== EGK_15252 – A kinase-anchoring proteins AKAP-5 and AKAP-12 calmodulin (CaM)-binding domain-containing protein in Macaca mulatta ==

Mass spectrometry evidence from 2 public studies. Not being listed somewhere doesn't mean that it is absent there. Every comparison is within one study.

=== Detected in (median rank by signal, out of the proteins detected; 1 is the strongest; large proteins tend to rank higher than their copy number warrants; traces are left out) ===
  supramarginal gyrus  rank 1000 of 6200 (1 study)
  hippocampus  rank 1100 of 5800 (1 study)
  ileocecum  rank 1100 of 5300 (1 study)
  adrenal gland  rank 1700 of 7100 (1 study)
  skin of back  rank 1600 of 5300 (1 study)

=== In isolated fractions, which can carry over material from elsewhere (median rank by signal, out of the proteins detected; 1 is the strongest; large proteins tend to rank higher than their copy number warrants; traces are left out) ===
  prefrontal cortex, heat-stable fraction  rank 21 of 1200 (1 study)